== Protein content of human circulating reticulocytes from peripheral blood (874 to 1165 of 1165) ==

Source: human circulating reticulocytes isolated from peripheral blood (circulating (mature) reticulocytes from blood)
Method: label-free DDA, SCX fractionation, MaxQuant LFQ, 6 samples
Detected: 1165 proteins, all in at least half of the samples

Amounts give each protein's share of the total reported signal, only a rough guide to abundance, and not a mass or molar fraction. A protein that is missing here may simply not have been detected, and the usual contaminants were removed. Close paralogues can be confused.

874. Huntingtin-interacting protein K (HYPK) — 5.6 ppm
875. Protein mago nashi homolog 2 (MAGOHB) — 5.5 ppm
876. Methionine--tRNA ligase, cytoplasmic (MARS1) — 5.5 ppm
877. Stalled ribosome sensor GCN1 (GCN1) — 5.5 ppm
878. Diphosphomevalonate decarboxylase (MVD) — 5.5 ppm
879. DnaJ homolog subfamily B member 4 (DNAJB4) — 5.4 ppm
880. Eukaryotic translation elongation factor 1 epsilon-1 (EEF1E1) — 5.4 ppm
881. Ubiquitin conjugation factor E4 B (UBE4B) — 5.4 ppm
882. Leucine-rich repeat-containing protein 57 (LRRC57) — 5.4 ppm
883. Kell blood group glycoprotein (KEL) — 5.4 ppm
884. Large ribosomal subunit protein uL6 (RPL9) — 5.3 ppm
885. Chloride intracellular channel protein 4 (CLIC4) — 5.2 ppm
886. Exportin-T (XPOT) — 5.2 ppm
887. DnaJ homolog subfamily A member 2 (DNAJA2) — 5.2 ppm
888. V-type proton ATPase subunit C 1 (ATP6V1C1) — 5.2 ppm
889. Eukaryotic translation initiation factor 1b (EIF1B) — 5.2 ppm
890. V-type proton ATPase 116 kDa subunit a 1 (ATP6V0A1) — 5.1 ppm
891. Programmed cell death protein 6 (PDCD6) — 5 ppm
892. Protein phosphatase 1B (PPM1B) — 5 ppm
893. Isoamyl acetate-hydrolyzing esterase 1 homolog (IAH1) — 5 ppm
894. Large ribosomal subunit protein eL6 (RPL6) — 5 ppm
895. WD repeat-containing protein 81 (WDR81) — 4.9 ppm
896. Phospholysine phosphohistidine inorganic pyrophosphate phosphatase (LHPP) — 4.9 ppm
897. Small ribosomal subunit protein uS5 (RPS2) — 4.9 ppm
898. Queuosine 5'-phosphate N-glycosylase/hydrolase (QNG1) — 4.8 ppm
899. Methionine aminopeptidase 1 (METAP1) — 4.8 ppm
900. Methylthioribose-1-phosphate isomerase (MRI1) — 4.8 ppm
901. Plastin-1 (PLS1) — 4.8 ppm
902. Vinculin (VCL) — 4.8 ppm
903. 10 kDa heat shock protein, mitochondrial (HSPE1) — 4.8 ppm
904. TBC1 domain family member 17 (TBC1D17) — 4.8 ppm
905. E3 ubiquitin-protein ligase ARIH1 (ARIH1) — 4.8 ppm
906. Large ribosomal subunit protein eL20 (RPL18A) — 4.8 ppm
907. Coronin-7 (CORO7) — 4.7 ppm
908. Heat shock 70 kDa protein 14 (HSPA14) — 4.7 ppm
909. Protein DPCD (DPCD) — 4.7 ppm
910. Nuclear receptor 2C2-associated protein (NR2C2AP) — 4.7 ppm
911. Ras-related protein Rab-18 (RAB18) — 4.7 ppm
912. Cysteine and histidine-rich domain-containing protein 1 (CHORDC1) — 4.6 ppm
913. Aspartyl aminopeptidase (DNPEP) — 4.6 ppm
914. 2',5'-phosphodiesterase 12 (PDE12) — 4.6 ppm
915. Small ribosomal subunit protein eS6 (RPS6) — 4.5 ppm
916. Protein O-GlcNAcase (OGA) — 4.5 ppm
917. U6 snRNA-associated Sm-like protein LSm1 (LSM1) — 4.5 ppm
918. Neutral amino acid transporter B(0) (SLC1A5) — 4.5 ppm
919. GTP-binding protein 2 (GTPBP2) — 4.5 ppm
920. Dipeptidyl peptidase 9 (DPP9) — 4.5 ppm
921. Superkiller complex protein 3 (SKIC3) — 4.4 ppm
922. Charged multivesicular body protein 1a (CHMP1A) — 4.4 ppm
923. Condensin complex subunit 3 (NCAPG) — 4.4 ppm
924. cAMP-dependent protein kinase type I-alpha regulatory subunit (PRKAR1A) — 4.4 ppm
925. Ubiquitin-conjugating enzyme E2 G1 (UBE2G1) — 4.4 ppm
926. Copine-3 (CPNE3) — 4.4 ppm
927. Pyridoxal phosphate homeostasis protein (PLPBP) — 4.4 ppm
928. Protein VAC14 homolog (VAC14) — 4.4 ppm
929. Oligoribonuclease, mitochondrial (REXO2) — 4.3 ppm
930. Protein disulfide-isomerase A3 (PDIA3) — 4.3 ppm
931. WD repeat-containing protein 91 (WDR91) — 4.3 ppm
932. Endonuclease domain-containing 1 protein (ENDOD1) — 4.3 ppm
933. Methylosome protein WDR77 (WDR77) — 4.3 ppm
934. Peflin (PEF1) — 4.3 ppm
935. Aminopeptidase B (RNPEP) — 4.2 ppm
936. Serine hydroxymethyltransferase, cytosolic (SHMT1) — 4.2 ppm
937. Cysteine protease ATG4B (ATG4B) — 4.2 ppm
938. Selenocysteine-specific elongation factor (EEFSEC) — 4.2 ppm
939. E3 ubiquitin-protein ligase KCMF1 (KCMF1) — 4.2 ppm
940. Aminoacyl tRNA synthase complex-interacting multifunctional protein 2 (AIMP2) — 4.2 ppm
941. Cold-inducible RNA-binding protein (CIRBP) — 4.2 ppm
942. cAMP-dependent protein kinase type II-beta regulatory subunit (PRKAR2B) — 4.1 ppm
943. Apoptosis regulator BAX (BAX) — 4.1 ppm
944. Endophilin-A2 (SH3GL1) — 4.1 ppm
945. Rap guanine nucleotide exchange factor 2 (RAPGEF2) — 4.1 ppm
946. Cullin-5 (CUL5) — 4.1 ppm
947. MAP/microtubule affinity-regulating kinase 3 (MARK3) — 4.1 ppm
948. E3 ubiquitin-protein ligase UBR1 (UBR1) — 4 ppm
949. Rab GTPase-activating protein 1-like (RABGAP1L) — 4 ppm
950. Destrin (DSTN) — 4 ppm
951. Small integral membrane protein 1 (SMIM1) — 4 ppm
952. Adenylosuccinate synthetase isozyme 2 (ADSS2) — 4 ppm
953. BAG family molecular chaperone regulator 1 (BAG1) — 3.9 ppm
954. Vacuolar protein-sorting-associated protein 25 (VPS25) — 3.9 ppm
955. High affinity cationic amino acid transporter 1 (SLC7A1) — 3.9 ppm
956. NudC domain-containing protein 1 (NUDCD1) — 3.9 ppm
957. Proteasome adapter and scaffold protein ECM29 (ECPAS) — 3.9 ppm
958. Superkiller complex protein 8 (SKIC8) — 3.9 ppm
959. Collagen alpha-1(I) chain (COL1A1) — 3.9 ppm
960. Ubiquitin carboxyl-terminal hydrolase 24 (USP24) — 3.8 ppm
961. Axin interactor, dorsalization-associated protein (AIDA) — 3.8 ppm
962. RUN and FYVE domain-containing protein 1 (RUFY1) — 3.8 ppm
963. Calcium-binding protein 39 (CAB39) — 3.8 ppm
964. Coatomer subunit beta' (COPB2) — 3.8 ppm
965. Vesicle-associated membrane protein 3 (VAMP3/VAMP2) — 3.8 ppm
966. Nicotinamide phosphoribosyltransferase (NAMPT) — 3.7 ppm
967. E3 ubiquitin-protein ligase ARIH2 (ARIH2) — 3.7 ppm
968. Serine/threonine-protein phosphatase 2A 56 kDa regulatory subunit beta isoform (PPP2R5B) — 3.7 ppm
969. E3 ubiquitin-protein ligase HECTD1 (HECTD1) — 3.7 ppm
970. Spermine synthase (SMS) — 3.7 ppm
971. Serine/threonine-protein kinase TBK1 (TBK1) — 3.7 ppm
972. Cystatin-B (CSTB) — 3.7 ppm
973. Muscleblind-like protein 1 (MBNL1) — 3.6 ppm
974. Glutathione S-transferase Mu 2 (GSTM2) — 3.6 ppm
975. Pirin (PIR) — 3.6 ppm
976. Thrombospondin-1 (THBS1) — 3.5 ppm
977. Serine/threonine-protein kinase Nek9 (NEK9) — 3.5 ppm
978. Protein adenylyltransferase SelO, mitochondrial (SELENOO) — 3.5 ppm
979. Translation initiation factor eIF2B subunit gamma (EIF2B3) — 3.4 ppm
980. Proteasome assembly chaperone 3 (PSMG3) — 3.4 ppm
981. Probable tRNA(His) guanylyltransferase (THG1L) — 3.4 ppm
982. Calcyclin-binding protein (CACYBP) — 3.4 ppm
983. Prefoldin subunit 4 (PFDN4) — 3.4 ppm
984. Exocyst complex component 4 (EXOC4) — 3.4 ppm
985. Mitochondrial enolase superfamily member 1 (ENOSF1) — 3.3 ppm
986. Ras-related protein Rab-21 (RAB21) — 3.3 ppm
987. Peptidyl-prolyl cis-trans isomerase B (PPIB) — 3.3 ppm
988. ADP-ribosylhydrolase ARH3 (ADPRS) — 3.3 ppm
989. Cytoplasmic dynein 1 light intermediate chain 1 (DYNC1LI1) — 3.2 ppm
990. Caspase-6 (CASP6) — 3.2 ppm
991. Sorting nexin-9 (SNX9) — 3.2 ppm
992. Albumin (ALB) — 3.1 ppm
993. Armadillo repeat-containing protein 8 (ARMC8) — 3.1 ppm
994. 3'(2'),5'-bisphosphate nucleotidase 1 (BPNT1) — 3.1 ppm
995. NHL repeat-containing protein 2 (NHLRC2) — 3.1 ppm
996. Semaphorin-7A (SEMA7A) — 3.1 ppm
997. Phosphoribosyl pyrophosphate synthase-associated protein 1 (PRPSAP1) — 3.1 ppm
998. TBC1 domain family member 13 (TBC1D13) — 3 ppm
999. Rho guanine nucleotide exchange factor 37 (ARHGEF37) — 3 ppm
1000. Kinesin-1 heavy chain (KIF5B) — 2.9 ppm
1001. Ran-binding protein 10 (RANBP10) — 2.9 ppm
1002. cAMP-dependent protein kinase catalytic subunit alpha (PRKACA) — 2.9 ppm
1003. STAM-binding protein (STAMBP) — 2.8 ppm
1004. Ubiquitin-protein ligase E3A (UBE3A) — 2.8 ppm
1005. Charged multivesicular body protein 5 (CHMP5) — 2.8 ppm
1006. Ubiquitin-like modifier-activating enzyme 5 (UBA5) — 2.8 ppm
1007. Ubiquitin-like modifier-activating enzyme ATG7 (ATG7) — 2.8 ppm
1008. Vacuolar protein sorting-associated protein 37C (VPS37C) — 2.7 ppm
1009. Cytosolic iron-sulfur assembly component 2A (CIAO2A) — 2.7 ppm
1010. Tether containing UBX domain for GLUT4 (ASPSCR1) — 2.7 ppm
1011. Phosphopantothenoylcysteine decarboxylase (PPCDC) — 2.7 ppm
1012. Dynactin subunit 3 (DCTN3) — 2.7 ppm
1013. Ferritin heavy chain (FTH1) — 2.7 ppm
1014. Vacuolar protein sorting-associated protein 4A (VPS4A) — 2.7 ppm
1015. Ubiquitin carboxyl-terminal hydrolase MINDY-3 (MINDY3) — 2.7 ppm
1016. P antigen family member 2 (PAGE2/PAGE2B) — 2.7 ppm
1017. Ras-related protein Rab-8B (RAB8B) — 2.7 ppm
1018. Large ribosomal subunit protein uL13 (RPL13A/RPL13AP3) — 2.6 ppm
1019. Protein HGH1 homolog (HGH1) — 2.6 ppm
1020. Centromere/kinetochore protein zw10 homolog (ZW10) — 2.6 ppm
1021. CYFIP-related Rac1 interactor B (CYRIB) — 2.6 ppm
1022. Exocyst complex component 6 (EXOC6) — 2.6 ppm
1023. Superkiller complex protein 2 (SKIC2) — 2.6 ppm
1024. Large ribosomal subunit protein uL4 (RPL4) — 2.6 ppm
1025. Histone-binding protein RBBP4 (RBBP4) — 2.5 ppm
1026. Probable cytosolic iron-sulfur protein assembly protein CIAO1 (CIAO1) — 2.5 ppm
1027. Sorting nexin-12 (SNX12) — 2.5 ppm
1028. Inositol hexakisphosphate and diphosphoinositol-pentakisphosphate kinase 2 (PPIP5K2) — 2.5 ppm
1029. Glycogen phosphorylase, brain form (PYGB) — 2.5 ppm
1030. Zinc finger ZZ-type and EF-hand domain-containing protein 1 (ZZEF1) — 2.4 ppm
1031. TBC1 domain family member 15 (TBC1D15) — 2.4 ppm
1032. Guanine nucleotide-binding protein G(I)/G(S)/G(T) subunit beta-1 (GNB1) — 2.4 ppm
1033. Annexin A1 (ANXA1) — 2.4 ppm
1034. Transcription elongation factor A protein 1 (TCEA1) — 2.4 ppm
1035. Complement receptor type 1 (CR1/CR1L) — 2.4 ppm
1036. Dynamin-1-like protein (DNM1L) — 2.3 ppm
1037. Serine dehydratase-like (SDSL) — 2.3 ppm
1038. Acyl-CoA-binding protein (DBI) — 2.3 ppm
1039. U6 snRNA-associated Sm-like protein LSm2 (LSM2) — 2.3 ppm
1040. Adapter molecule crk (CRK) — 2.2 ppm
1041. Kinetochore protein Spc24 (SPC24) — 2.2 ppm
1042. TBC1 domain family member 24 (TBC1D24) — 2.2 ppm
1043. ATP-dependent RNA helicase DHX29 (DHX29) — 2.2 ppm
1044. Nuclear pore glycoprotein p62 (NUP62) — 2.2 ppm
1045. Translation initiation factor eIF2B subunit delta (EIF2B4) — 2.1 ppm
1046. Pleckstrin-2 (PLEK2) — 2.1 ppm
1047. Cytosolic Fe-S cluster assembly factor NUBP2 (NUBP2) — 2.1 ppm
1048. 5'-AMP-activated protein kinase subunit beta-1 (PRKAB1) — 2.1 ppm
1049. C2 domain-containing protein 5 (C2CD5) — 2 ppm
1050. Vesicle-associated membrane protein-associated protein A (VAPA) — 2 ppm
1051. Beta-centractin (ACTR1B) — 2 ppm
1052. Coatomer subunit zeta-1 (COPZ1) — 2 ppm
1053. Arf-GAP domain and FG repeat-containing protein 1 (AGFG1) — 1.9 ppm
1054. Ras-related protein Rab-2A (RAB2A) — 1.9 ppm
1055. Kinetochore-associated protein 1 (KNTC1) — 1.9 ppm
1056. Transmembrane and coiled-coil domains protein 2 (TMCC2) — 1.9 ppm
1057. Condensin complex subunit 1 (NCAPD2) — 1.9 ppm
1058. Neutral alpha-glucosidase AB (GANAB) — 1.9 ppm
1059. Endothelial differentiation-related factor 1 (EDF1) — 1.9 ppm
1060. Ras-related protein Rab-5A (RAB5A) — 1.9 ppm
1061. Ras GTPase-activating-like protein IQGAP1 (IQGAP1) — 1.9 ppm
1062. Vacuolar protein sorting-associated protein 35 (VPS35) — 1.9 ppm
1063. Folliculin (FLCN) — 1.8 ppm
1064. CDGSH iron-sulfur domain-containing protein 2 (CISD2) — 1.8 ppm
1065. BRISC complex subunit Abraxas 2 (ABRAXAS2) — 1.8 ppm
1066. Deubiquitinating protein VCPIP1 (VCPIP1) — 1.8 ppm
1067. Eukaryotic translation initiation factor 2A (EIF2A) — 1.8 ppm
1068. Interferon-stimulated gene 20 kDa protein (ISG20) — 1.7 ppm
1069. Endoplasmic reticulum resident protein 29 (ERP29) — 1.7 ppm
1070. Forkhead box protein O3 (FOXO3) — 1.7 ppm
1071. Endoplasmin (HSP90B1) — 1.7 ppm
1072. Tetratricopeptide repeat protein 1 (TTC1) — 1.7 ppm
1073. Multiple inositol polyphosphate phosphatase 1 (MINPP1) — 1.7 ppm
1074. Vacuolar-sorting protein SNF8 (SNF8) — 1.7 ppm
1075. Pleckstrin homology domain-containing family F member 2 (PLEKHF2) — 1.7 ppm
1076. Charged multivesicular body protein 3 (CHMP3) — 1.7 ppm
1077. Protein-lysine N-trimethyltransferase SMYD5 (SMYD5) — 1.7 ppm
1078. Heterogeneous nuclear ribonucleoprotein D0 (HNRNPD) — 1.7 ppm
1079. E3 ubiquitin-protein ligase RNF114 (RNF114) — 1.7 ppm
1080. Annexin A4 (ANXA4) — 1.6 ppm
1081. Periodic tryptophan protein 1 homolog (PWP1) — 1.6 ppm
1082. Collagen alpha-1(VI) chain (COL6A1) — 1.6 ppm
1083. TNF receptor-associated factor 2 (TRAF2) — 1.6 ppm
1084. WD repeat and FYVE domain-containing protein 1 (WDFY1) — 1.6 ppm
1085. Thrombospondin-4 (THBS4) — 1.5 ppm
1086. Transcriptional regulator protein Pur-beta (PURB) — 1.5 ppm
1087. Pyrroline-5-carboxylate reductase 3 (PYCR3) — 1.4 ppm
1088. Serine/threonine-protein kinase mTOR (MTOR) — 1.4 ppm
1089. Leucine zipper transcription factor-like protein 1 (LZTFL1) — 1.4 ppm
1090. Protein CIP2A (CIP2A) — 1.4 ppm
1091. Threonylcarbamoyl-AMP synthase (YRDC) — 1.4 ppm
1092. Osteoclast-stimulating factor 1 (OSTF1) — 1.4 ppm
1093. Cartilage oligomeric matrix protein (COMP) — 1.4 ppm
1094. Gasdermin-D (GSDMD) — 1.4 ppm
1095. Ragulator complex protein LAMTOR1 (LAMTOR1) — 1.3 ppm
1096. 2-iminobutanoate/2-iminopropanoate deaminase (RIDA) — 1.3 ppm
1097. Acetyl-coenzyme A synthetase, cytoplasmic (ACSS2) — 1.3 ppm
1098. Glycine--tRNA ligase (GARS1) — 1.3 ppm
1099. Ubiquitin domain-containing protein UBFD1 (UBFD1) — 1.3 ppm
1100. RAB7A-interacting MON1-CCZ1 complex subunit 1 (RIMOC1) — 1.3 ppm
1101. Atlastin-3 (ATL3) — 1.3 ppm
1102. Leucine-rich repeat flightless-interacting protein 2 (LRRFIP2) — 1.2 ppm
1103. TGF-beta-activated kinase 1 and MAP3K7-binding protein 1 (TAB1) — 1.2 ppm
1104. Secernin-1 (SCRN1) — 1.2 ppm
1105. Thiosulfate:glutathione sulfurtransferase (TSTD1) — 1.2 ppm
1106. Exocyst complex component 3 (EXOC3) — 1.2 ppm
1107. Stromal membrane-associated protein 2 (SMAP2) — 1.2 ppm
1108. Beta-parvin (PARVB) — 1.2 ppm
1109. Ubiquitin-protein ligase E3C (UBE3C) — 1.1 ppm
1110. Deoxyribonuclease TATDN1 (TATDN1) — 1.1 ppm
1111. Bridging integrator 3 (BIN3) — 1.1 ppm
1112. Dynactin subunit 5 (DCTN5) — 1.1 ppm
1113. Glia maturation factor beta (GMFB) — 1.1 ppm
1114. Long-chain-fatty-acid--CoA ligase 6 (ACSL6) — 1.1 ppm
1115. ADP-ribosylation factor GTPase-activating protein 1 (ARFGAP1) — 1.1 ppm
1116. Guanine nucleotide-binding protein G(I)/G(S)/G(O) subunit gamma-2 (GNG2) — 1.1 ppm
1117. Phosphorylase b kinase regulatory subunit alpha, liver isoform (PHKA2) — 1.1 ppm
1118. Ubiquilin-2 (UBQLN2) — 1.1 ppm
1119. Signal recognition particle 19 kDa protein (SRP19) — 1 ppm
1120. Large ribosomal subunit protein eL18 (RPL18) — 1 ppm
1121. Rab3 GTPase-activating protein catalytic subunit (RAB3GAP1) — 1 ppm
1122. Coatomer subunit alpha (COPA) — 1 ppm
1123. Coiled-coil and C2 domain-containing protein 1A (CC2D1A) — 0.99 ppm
1124. Mitogen-activated protein kinase kinase kinase 20 (MAP3K20) — 0.99 ppm
1125. Lupus La protein (SSB) — 0.99 ppm
1126. Golgin subfamily A member 3 (GOLGA3) — 0.99 ppm
1127. Ethylmalonyl-CoA decarboxylase (ECHDC1) — 0.98 ppm
1128. Protein XRP2 (RP2) — 0.97 ppm
1129. Erbin (ERBIN) — 0.96 ppm
1130. Tumor necrosis factor receptor superfamily member 6 (FAS) — 0.96 ppm
1131. Gamma-adducin (ADD3) — 0.95 ppm
1132. CD44 antigen (CD44) — 0.95 ppm
1133. Phosphatidylinositol 4-kinase type 2-alpha (PI4K2A) — 0.89 ppm
1134. Exopolyphosphatase PRUNE1 (PRUNE1) — 0.89 ppm
1135. Proteasomal ATPase-associated factor 1 (PAAF1) — 0.89 ppm
1136. Ubiquitin conjugation factor E4 A (UBE4A) — 0.89 ppm
1137. Annexin A5 (ANXA5) — 0.87 ppm
1138. Pyridoxal kinase (PDXK) — 0.86 ppm
1139. Copper-transporting ATPase 1 (ATP7A) — 0.85 ppm
1140. Cyclin-dependent kinase 6 (CDK6) — 0.83 ppm
1141. Malate dehydrogenase, mitochondrial (MDH2) — 0.81 ppm
1142. N-alpha-acetyltransferase 15, NatA auxiliary subunit (NAA15) — 0.79 ppm
1143. General vesicular transport factor p115 (USO1) — 0.78 ppm
1144. Signal transducer and activator of transcription 1-alpha/beta (STAT1) — 0.73 ppm
1145. DAZ-associated protein 1 (DAZAP1) — 0.72 ppm
1146. Enhancer of mRNA-decapping protein 4 (EDC4) — 0.72 ppm
1147. Heterogeneous nuclear ribonucleoprotein M (HNRNPM) — 0.69 ppm
1148. Golgi-specific brefeldin A-resistance guanine nucleotide exchange factor 1 (GBF1) — 0.66 ppm
1149. Ankyrin repeat and LEM domain-containing protein 1 (ANKLE1) — 0.65 ppm
1150. X-ray repair cross-complementing protein 6 (XRCC6) — 0.65 ppm
1151. Myosin-10 (MYH10) — 0.65 ppm
1152. Synaptic vesicle membrane protein VAT-1 homolog (VAT1) — 0.62 ppm
1153. Trafficking protein particle complex subunit 2-like protein (TRAPPC2L) — 0.6 ppm
1154. Eukaryotic translation initiation factor 5B (EIF5B) — 0.59 ppm
1155. Guanosine-3',5'-bis(diphosphate) 3'-pyrophosphohydrolase MESH1 (HDDC3) — 0.57 ppm
1156. Protein unc-13 homolog D (UNC13D) — 0.57 ppm
1157. Mitogen-activated protein kinase 3 (MAPK3) — 0.56 ppm
1158. Protein LSM14 homolog A (LSM14A) — 0.46 ppm
1159. Ubiquitin-like protein 7 (UBL7) — 0.46 ppm
1160. Interferon-induced 35 kDa protein (IFI35) — 0.41 ppm
1161. Glycogenin-1 (GYG1) — 0.41 ppm
1162. Serine/threonine-protein phosphatase 4 catalytic subunit (PPP4C) — 0.38 ppm
1163. Ras-related protein Rab-23 (RAB23) — 0.3 ppm
1164. 5'-deoxynucleotidase HDDC2 (HDDC2) — 0.28 ppm
1165. Twinfilin-1 (TWF1) — 0.26 ppm